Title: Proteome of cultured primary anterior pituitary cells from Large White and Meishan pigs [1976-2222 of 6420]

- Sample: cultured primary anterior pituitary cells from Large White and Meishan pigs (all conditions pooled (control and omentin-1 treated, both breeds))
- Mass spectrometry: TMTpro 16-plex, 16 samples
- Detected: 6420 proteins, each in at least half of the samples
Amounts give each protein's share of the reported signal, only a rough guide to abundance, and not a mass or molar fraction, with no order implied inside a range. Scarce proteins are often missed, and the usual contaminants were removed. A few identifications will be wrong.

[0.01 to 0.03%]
- AAK1 (AP2-associated protein kinase 1) [F1SPM8]
- AARSD1 (Alanyl-tRNA editing protein Aarsd1) [A0A287BF30]
- ABLIM1 (Actin binding LIM protein 1) [F1S4V5]
- ACAD8 (Acyl-CoA dehydrogenase family member 8) [A0A8W4FBI6]
- ACOT6 (Acyl-CoA thioesterase 6) [A0A5G2QKD6]
- ADAM17 (Disintegrin and metalloproteinase domain-containing protein 17) [O77636]
- AGFG1 (ArfGAP with FG repeats 1) [A0A287APA8]
- AKR7A2 (Aflatoxin B1 aldehyde reductase member 4) [F1SUP1]
- APOD (Apolipoprotein D) [F1SQX9]
- APOO (MICOS complex subunit) [K7GPW3]
- ARFGAP1 (ADP ribosylation factor GTPase activating protein 1) [A0A286ZJ05]
- ARG1 (Arginase-1) [Q95JC8]
- ARHGEF40 (Rho guanine nucleotide exchange factor 40) [I3LFZ9]
- ARHGEF7 (Rho guanine nucleotide exchange factor 7) [A0A286ZPM4]
- ARSD (Arylsulfatase D) [I3LM95]
- ARVCF (ARVCF delta catenin family member) [A0A8X9AEP8]
- ATP11B (Phospholipid-transporting ATPase) [A0A287B7S6]
- ATP5IF1 (ATPase inhibitor, mitochondrial) [Q29307]
- ATP5ME (ATP synthase F(0) complex subunit e, mitochondrial) [Q9MYT8]
- ATP5MF (ATP synthase F(0) complex subunit f, mitochondrial) [Q95339]
- ATXN2 (Ataxin 2) [A0A286ZI01]
- B4GALT1 (Beta-1,4-galactosyltransferase) [A0A287AIG3]
- BCAM (Basal cell adhesion molecule) [I3L9I6]
- BTF3 (Transcription factor BTF3) [A0A287BJ88]
- BZW2 (eIF5-mimic protein 1) [A0A287BQI6]
- C4A (Complement C4A (Rodgers blood group)) [A0A5G2QCL1]
- CALCOCO1 (Calcium-binding and coiled-coil domain-containing protein 1) [I3LSQ0]
- CAMK2D (Calcium/calmodulin-dependent protein kinase type II subunit delta) [Q95266]
- CAVIN2 (Caveolae associated protein 2) [I3LDR9]
- CCAR1 (Cell division cycle and apoptosis regulator 1) [A0A286ZYY3]
- CCDC186 (Coiled-coil domain containing 186) [F1S5H4]
- CD81 (CD81 molecule) [A0A286ZTI5]
- CDK5RAP3 (CDK5 regulatory subunit associated protein 3) [F1RWH6]
- CERS2 (Ceramide synthase 2) [A0A287A843]
- CFL2 (Cofilin-2) [Q5G6V9]
- CFTR (Cystic fibrosis transmembrane conductance regulator) [Q6PQZ2]
- CGN (Cingulin) [A0A287AXZ5]
- CHMP2A (Charged multivesicular body protein 2a) [I3LSS2]
- CHMP2B (Charged multivesicular body protein 2B) [A0A287A1F6]
- CLUH (Clustered mitochondria protein homolog) [A0A287BR17]
- COL11A1 (Collagen type XI alpha 1 chain) [A0A5G2RKA4]
- COL18A1 (Collagen type XVIII alpha 1 chain) [A0A286ZIL9]
- COL4A2 (Collagen type IV alpha 2 chain) [F1RLL9]
- COQ10B (Coenzyme Q-binding protein COQ10 homolog B, mitochondrial) [A0A8D1P741]
- COQ3 (Ubiquinone biosynthesis O-methyltransferase, mitochondrial) [A0A287B6T3]
- COQ6 (Ubiquinone biosynthesis monooxygenase COQ6, mitochondrial) [F1S3H4]
- COX6B (Cytochrome c oxidase subunit) [A0A4X1TG97]
- CPNE1 (Copine 1) [F1S4V8]
- CPNE2 (Copine-2) [A0A287AKE4]
- CSNK1G1 (Casein kinase I isoform gamma-1) [A0A286ZQ62]
- CUL5 (Cullin-5) [A0A5G2R2M6]
- CUTA (CutA divalent cation tolerance homolog) [A0A4X1TB30]
- CUX1 (Homeobox protein cut-like) [A0A5G2QM40]
- CYP2S1 (Cytochrome P450) [M3VK37]
- DDR1 (Tyrosine-protein kinase receptor) [A0A287A959]
- DDX10 (ATP-dependent RNA helicase) [F1SV16]
- DENND11 (DENN domain-containing protein 11) [F1SRQ4]
- DHRS4 (Dehydrogenase/reductase SDR family member 4) [Q8WNV7]
- DKK3 (Dickkopf WNT signaling pathway inhibitor 3) [A0A5G2QGW8]
- DNAJB4 (DnaJ heat shock protein family (Hsp40) member B4) [A0A8D1UUV8]
- DNAJC7 (DnaJ heat shock protein family (Hsp40) member C7) [A0A287B3M2]
- DNPEP (Aspartyl aminopeptidase) [A0A287B1J1]
- DOCK9 (Dedicator of cytokinesis 9) [A0A287AVY9]
- DPP7 (Dipeptidyl peptidase 7) [A0A286ZJD8]
- DSC2 (Desmocollin 2) [A0A287A191]
- EFL1 (Elongation factor like GTPase 1) [F1RID1]
- EIF4E (Eukaryotic translation initiation factor 4E) [A0A4X1UC72]
- EMC10 (ER membrane protein complex subunit 10) [A0A5G2RJE7]
- ENPP6 (Glycerophosphocholine cholinephosphodiesterase ENPP6) [Q58D68]
- ERAP2 (Aminopeptidase) [I3L8L2]
- ESD (S-formylglutathione hydrolase) [Q9GJT2]
- ESM1 (Endothelial cell specific molecule 1) [A0A480LTA0]
- FADS2 (Acyl-CoA 6-desaturase) [F1RKS7]
- FAM107B (Protein FAM107B) [A0A4X1U7X2]
- FAM177A1 (Family with sequence similarity 177 member A1) [A0A287AWY8]
- FAM20B (Glycosaminoglycan xylosylkinase) [F1S6Y3]
- FARS2 (phenylalanine--tRNA ligase) [A0A287B0P0]
- FEN1 (Flap endonuclease 1) [F1RKS3]
- FIBP (Acidic fibroblast growth factor intracellular-binding protein isoform b) [F1RU24]
- FRAS1 (Fraser extracellular matrix complex subunit 1) [K7GLL6]
- FUBP3 (Far upstream element binding protein 3) [A0A5G2QHD9]
- FUNDC2 (FUN14 domain-containing protein 2) [Q864V5]
- GABARAPL2 (GABA type A receptor associated protein like 2) [A0A8W4FN23]
- GALNS (N-acetylgalactosamine-6-sulfatase) [Q8WNQ7]
- GALNT10 (Polypeptide N-acetylgalactosaminyltransferase) [F1RQC2]
- GLRX (Glutaredoxin-1) [P12309]
- GNL1 (Guanine nucleotide-binding protein-like 1) [I7GF95]
- GPR108 (G protein-coupled receptor 108) [A0A287AU37]
- GRN (Granulin) [A0A5G2R1P5]
- GSTZ1 (maleylacetoacetate isomerase) [A0A8D0WDQ9]
- H2AZ2 (Histone H2A) [A0A5G2R318]
- HAT1 (Histone acetyltransferase type B catalytic subunit) [F1S084]
- HDAC1 (Histone deacetylase 1) [F1SV89]
- HDHD5 (Haloacid dehalogenase like hydrolase domain containing 5) [F1SHR6]
- HGS (Hepatocyte growth factor-regulated tyrosine kinase substrate) [A0A5G2Q9Y0]
- HMOX2 (heme oxygenase (biliverdin-producing)) [A0A4X1VSV5]
- ITCH (E3 ubiquitin-protein ligase) [A0A8D1VEE4]
- KIAA0319L (KIAA0319 like) [M3TYA5]
- KIF11 (Kinesin family member 11) [F1SC89]
- KIRREL1 (Kin of IRRE-like protein 1 isoform 1) [K7GR16]
- KLC3 (Kinesin light chain) [A0A287AZI0]
- LIAS (Lipoyl synthase, mitochondrial) [A0A480R659]
- LIN7C (Protein lin-7 homolog) [A0A8D0YQY9]
- LMF2 (Lipase maturation factor) [A0A287BK80]
- LOC100519675 (Large ribosomal subunit protein eL33) [A0A4X1TPT1]
- LOC100622246 (Carbonyl reductase (NADPH)) [A0A287BL83]
- LOC100738684 (Malignant T-cell-amplified sequence) [A0A286ZJU5]
- LOC110255237 (Docosahexaenoic acid omega-hydroxylase CYP4F3-like) [I3LHS9]
- LOXL2 (Lysyl oxidase homolog) [A0A287AM88]
- LRRC1 (Leucine rich repeat containing 1) [F1RZV9]
- LUC7L2 (LUC7 like 2, pre-mRNA splicing factor) [A0A4X1V930]
- LUC7L3 (LUC7 like 3 pre-mRNA splicing factor) [A0A287ACS0]
- MAP4K5 (Mitogen-activated protein kinase kinase kinase kinase 5) [A0A5G2QE77]
- MARS2 (Methionine--tRNA ligase, mitochondrial) [A0A286ZYY0]
- MDN1 (Midasin) [F1RY22]
- MECR (Enoyl-[acyl-carrier-protein] reductase, mitochondrial) [A0A5G2R0S9]
- MIA2 (CTAGE family member 5 isoform X2) [A0A287A6D5]
- MICOS13 (MICOS complex subunit MIC13) [A1XQR7]
- MINPP1 (Multiple inositol polyphosphate phosphatase 1) [F1SCZ6]
- MIX23 (Protein MIX23) [I3LE14]
- MRPL17 (Large ribosomal subunit protein bL17m) [F1RMQ4]
- MRPL28 (Large ribosomal subunit protein bL28m) [A0A286ZTW8]
- MRPL51 (Large ribosomal subunit protein mL51) [A0A8D1P1C8]
- MRPL55 (Mitochondrial ribosomal protein L55) [A0A4X1ULI6]
- MRPS2 (28S ribosomal protein S2, mitochondrial) [F1S001]
- MRPS28 (28S ribosomal protein S28, mitochondrial) [A0A0M3KL56]
- MRTO4 (Ribosome assembly factor mrt4) [A0A287A384]
- MSMO1 (Methylsterol monooxygenase 1) [Q6UGB2]
- MTERF3 (Mitochondrial transcription termination factor 3) [F1RY61]
- NAT10 (RNA cytidine acetyltransferase) [F1SGS7]
- NCBP1 (Nuclear cap binding protein subunit 1) [A0A5G2QD06]
- NDUFA12 (NADH dehydrogenase [ubiquinone] 1 alpha subcomplex subunit 12) [F1SQP4]
- NDUFS6 (NADH dehydrogenase [ubiquinone] iron-sulfur protein 6, mitochondrial) [F1S031]
- NENF (Neudesin neurotrophic factor) [A0A287B654]
- NIFK (Nucleolar protein interacting with the FHA domain of MKI67) [F1RXX7]
- NIPSNAP1 (Nipsnap homolog 1) [A0A287AGE2]
- NLRX1 (NLR family member X1) [F1SAH1]
- NMT1 (Glycylpeptide N-tetradecanoyltransferase) [F1RR06]
- NOC2L (Nucleolar complex protein 2 homolog) [A0A287A6S6]
- NOP2 (NOP2 nucleolar protein) [F1SLR6]
- OGT (UDP-N-acetylglucosamine--peptide N-acetylglucosaminyltransferase 110 kDa subunit) [Q27HV0]
- OSBPL9 (Oxysterol-binding protein) [I3LEQ0]
- OSTF1 (Osteoclast-stimulating factor 1) [Q8MJ49]
- OXSR1 (Serine/threonine-protein kinase OSR1) [Q863I2]
- P51781 (Glutathione S-transferase alpha M14)
- PACSIN3 (Protein kinase C and casein kinase substrate in neurons 3) [A0A287ATC5]
- PDCD6 (Programmed cell death 6) [A0A287AKU6]
- PDLIM2 (PDZ and LIM domain protein 2) [A0A8D1S2M8]
- PEPD (Peptidase D) [A0A5G2QM19]
- PEX14 (Peroxisomal membrane protein PEX14) [F1RHS6]
- PEX5 (Peroxisomal targeting signal 1 receptor) [A0A287ADM4]
- PIEZO1 (Piezo-type mechanosensitive ion channel component) [A0A8W4FNE1]
- PKP4 (Plakophilin 4) [F1RPT5]
- PLXDC2 (Plexin domain containing 2) [A0A287A016]
- PLXNA2 (Plexin A2) [I3L9A8]
- POGLUT1 (Protein O-glucosyltransferase 1) [F1SPB0]
- POLR2B (DNA-directed RNA polymerase subunit beta) [I3LGP4]
- PON2 (Paraoxonase) [F1SFA2]
- PPIL3 (Peptidyl-prolyl cis-trans isomerase) [F2Z5T7]
- PPM1L (Protein phosphatase, Mg2+/Mn2+ dependent 1L) [A0A5G2R562]
- PPP2R5D (Serine/threonine-protein phosphatase 2A 56 kDa regulatory subunit) [A5GFQ9]
- PPP5C (Serine/threonine-protein phosphatase) [F1RM25]
- PREB (Prolactin regulatory element-binding protein) [F1SED4]
- PRELP (Prolargin) [F1S6B4]
- PSMB1 (Proteasome subunit beta) [A0A287BPP9]
- PTK2 (Focal adhesion kinase 1) [A0A287AJL8]
- PTPRA (Receptor-type tyrosine-protein phosphatase alpha) [A0A287AV68]
- PTRH2 (peptidyl-tRNA hydrolase) [F1S227]
- PXN (Paxillin) [A0A5G2RG25]
- QKI (KH domain-containing RNA-binding protein QKI) [Q5W9D5]
- RAB21 (Ras-related protein Rab-21) [A0A287A4W6]
- RAB22A (RAB22A, member RAS onco family) [A5GHL0]
- RAD50 (RAD50 double strand break repair protein) [A0A287BNG5]
- RANBP3 (RAN binding protein 3) [A0A5G2QZQ7]
- RAP1A (small monomeric GTPase) [A0A4X1TAH5]
- RBM12B (RNA binding motif protein 12B) [A0A287BFR0]
- RBM27 (RNA binding motif protein 27) [F1RM12]
- RBMS1 (RNA binding motif single stranded interacting protein 1) [F1RPR6]
- REXO2 (Oligoribonuclease, mitochondrial) [A0A286ZIZ9]
- RMDN1 (Regulator of microtubule dynamics protein 1) [A0A287AMF3]
- RNPS1 (RNA-binding protein with serine-rich domain 1) [A0A8D0RMH7]
- RPL18 (Large ribosomal subunit protein eL18) [Q95342]
- RPL18A (Large ribosomal subunit protein eL20) [A0A287APR1]
- RPL28 (Large ribosomal subunit protein eL28) [A0A287AJT7]
- RPL32 (Large ribosomal subunit protein eL32) [Q6QAT0]
- RPL36 (60S ribosomal protein L36) [A0A8W4FBD1]
- RSU1 (Ras suppressor protein 1) [F1RW98]
- RTCA (RNA 3-terminal phosphate cyclase) [F1S564]
- SART3 (Spliceosome associated factor 3, U4/U6 recycling protein) [A0A286ZX14]
- SBDS (Ribosome maturation protein SBDS) [F1RJJ3]
- SCG3 (Secretogranin-3) [A0A287AKS6]
- SDK1 (Sidekick cell adhesion molecule 1) [F1RI55]
- SH3GLB2 (Endophilin-B2) [A0A480KI35]
- SHC1 (SHC-transforming protein 1) [A0A8D1G8T8]
- SIPA1L1 (Signal induced proliferation associated 1 like 1) [A0A8W4FC17]
- SKIC3 (Tetratricopeptide repeat protein 37) [A0A287BBA7]
- SLA-6 (Ig-like domain-containing protein) [F1RTG6]
- SLC12A7 (Solute carrier family 12 member 7) [A0A287BE45]
- SLC25A25 (Solute carrier family 25 member 25) [A0A8W4FDB9]
- SLC25A30 (Kidney mitochondrial carrier protein 1) [A0A287BKH4]
- SLC29A1 (Equilibrative nucleoside transporter 1 isoform 2) [A0A287B8K5]
- SLC2A1 (Solute carrier family 2, facilitated glucose transporter member 1) [P20303]
- SLC2A13 (Solute carrier family 2 member 13) [F1SHN8]
- SLC33A1 (Acetyl-coenzyme A transporter 1) [I3LE25]
- SLC43A3 (Solute carrier family 43 member 3) [A0A5G2R1Y1]
- SLC4A2 (Anion exchange protein) [A0A287AI58]
- SMARCA4 (SWI/SNF related, matrix associated, actin dependent regulator of chromatin, subfamily a, member 4) [K7GT64]
- SMURF2 (E3 ubiquitin-protein ligase) [A0A287ATZ7]
- SNRPB (Small nuclear ribonucleoprotein-associated protein) [A0A4X1USC1]
- SNX27 (Sorting nexin 27) [A0A480XS68]
- SPINT2 (Serine peptidase inhibitor, Kunitz type 2) [A0A287BHH9]
- STRN (Striatin) [A0A287B6T0]
- SULF1 (Extracellular sulfatase) [A0A4X1UUU5]
- SUN1 (Sad1 and UNC84 domain containing 1) [F1RIY7]
- SUPT5H (Transcription elongation factor SPT5) [A0A5G2QYQ2]
- TACSTD2 (Tumor-associated calcium signal transducer 2) [F1S7A4]
- TM9SF1 (Transmembrane 9 superfamily member) [A0A4X1SP11]
- TMEM131 (Transmembrane protein 131) [A0A287BA74]
- TOR1A (Torsin) [A7YX22]
- TOR1AIP2 (Torsin 1A interacting protein 2) [I3LGV2]
- TRA2B (Transformer-2 protein homolog beta) [Q06AA7]
- TRAM1 (Translocating chain-associated membrane protein 1) [A0A287AY88]
- TTC7A (Tetratricopeptide repeat domain 7A) [A0A286ZVC0]
- TTC9 (Tetratricopeptide repeat domain 9) [F1S497]
- TUBB6 (Tubulin beta chain) [A0A287B749]
- TUBGCP3 (Gamma-tubulin complex component) [F1RN46]
- TWF2 (Twinfilin actin binding protein 2) [A0A5G2Q7I8]
- UBA2 (SUMO-activating enzyme subunit 2) [A0A287B2C5]
- UBE2NL (UBC core domain-containing protein) [A0A5G2QZC6]
- UBE2O (Ubiquitin conjugating enzyme E2 O) [A0A287B778]
- UBE2V1 (Ubiquitin-conjugating enzyme E2 variant 1) [A0A4X1UIL1]
- UBFD1 (Ubiquitin family domain containing 1) [A0A286ZV33]
- UBTF (Upstream binding transcription factor) [A0A287BRK7]
- UCHL3 (Ubiquitin carboxyl-terminal hydrolase isozyme L3) [Q06AB3]
- UCK2 (Uridine-cytidine kinase) [A0A287AHH7]
- UQCRQ (Cytochrome b-c1 complex subunit 8) [A0A4X1UYT9]
- USP47 (Ubiquitin carboxyl-terminal hydrolase 47) [A0A287ABS5]
- VCAM1 (Vascular cell adhesion molecule 1) [F1S567]
- VILL (Villin like) [A0A287BNH6]
- VPS13A (Vacuolar protein sorting 13 homolog A) [A0A5G2QS63]
- VPS26B (VPS26, retromer complex component B) [A0A287B6Z8]
- VTI1A (Vesicle transport through interaction with t-SNAREs 1A) [F1S5L0]
- VTI1B (Vesicle transport through interaction with t-SNAREs 1B) [A0A4X1U8E2]
- WDR12 (Ribosome biogenesis protein WDR12) [F1SHE8]
- XRCC6 (X-ray repair cross complementing 6) [A0A5G2R5T4]
- ZC3H18 (Zinc finger CCCH domain-containing protein 18 isoform X1) [A0A480EHX7]
- ZDHHC5 (Palmitoyltransferase) [A0A287AR08]